== Arabidopsis thaliana GPX3, Probable glutathione peroxidase 3, mitochondrial ==

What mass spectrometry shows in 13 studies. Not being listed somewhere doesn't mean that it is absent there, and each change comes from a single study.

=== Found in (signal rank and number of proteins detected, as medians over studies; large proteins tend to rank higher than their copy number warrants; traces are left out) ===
- cultured cells	rank 2400 of 4700 (2 studies, 1300 to 3500)
- root	rank 2700 of 5700 (4 studies, 680 to 3300)
- seed	rank 3900 of 7800 (1 study)
- whole plant	rank 4900 of 8400 (2 studies, 3900 to 5800)

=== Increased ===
- var1-1 mutant vs wild type, under cold stress at 12 °C — whole Arabidopsis thaliana plants — 1.6× (n=3)
- light-grown vs dark-grown — Arabidopsis thaliana cell suspension cultures — quantified only in light (n=4)

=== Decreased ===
- Cvi-0 vs Col-0, imbibed seeds, polysomal fraction — seeds of Arabidopsis thaliana accession Cvi-0 vs seeds of Arabidopsis thaliana accession Col-0 — 1.9× (n=3)
- 48 h white light vs 0 h (etiolated) — whole seedlings of Arabidopsis thaliana Col-0 grown 3 days in the dark — 12× (n=3)
- 72 h white light vs 0 h (etiolated) — whole seedlings of Arabidopsis thaliana Col-0 grown 3 days in the dark — 4× (n=3)
- 96 h white light vs 0 h (etiolated) — whole seedlings of Arabidopsis thaliana Col-0 grown 3 days in the dark — 6.1× (n=3)
- nitrogen starvation vs control with nitrogen, in atg7 knockout — Arabidopsis thaliana plants — 1.8× (n=4)